# MEP-1 (MEP-1, isoform A), Drosophila melanogaster [Q0E8J0]

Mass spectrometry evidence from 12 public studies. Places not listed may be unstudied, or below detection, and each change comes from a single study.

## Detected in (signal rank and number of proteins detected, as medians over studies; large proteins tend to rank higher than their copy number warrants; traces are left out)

- S2R+ cells  #820 of 4200 (1 study)
- head  #2800 of 5800 (2 studies, 2400 to 3300)
- testis  #3800 of 5700 (1 study)
- prepupa  #4400 of 6900 (1 study)

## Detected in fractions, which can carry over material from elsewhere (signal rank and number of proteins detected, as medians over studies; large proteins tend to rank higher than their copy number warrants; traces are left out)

- embryo, nucleus  #300 of 3600 (1 study)
- embryo, nuclear matrix  #200 of 1300 (1 study)
- Kc167 cells, nucleus  #640 of 3600 (1 study)
- L2-4 cells, final pellet  #860 of 3300 (1 study)

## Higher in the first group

- P. entomophila infection (16 h) vs uninfected — dissected guts of adult male Drosophila melanogaster — 1.6x (n=5)
- P. entomophila infection (16 h) vs uninfected — dissected guts of adult female Drosophila melanogaster — 1.9x (n=5)

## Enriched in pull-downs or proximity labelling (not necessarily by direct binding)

- NTAP-Ph pull-down vs mock pull-down — anti-protein A pull-downs from cryo-milled Drosophila melanogaster embryos — 2.9x (n=3)
- hangover-FLAG anti-FLAG IP vs untagged control anti-FLAG IP — nuclear extracts of Drosophila S2 cells — 17x (n=3)
- hangover-GFP anti-GFP IP vs untagged control anti-GFP IP — nuclear extracts of Drosophila S2 cells — 74x (n=3)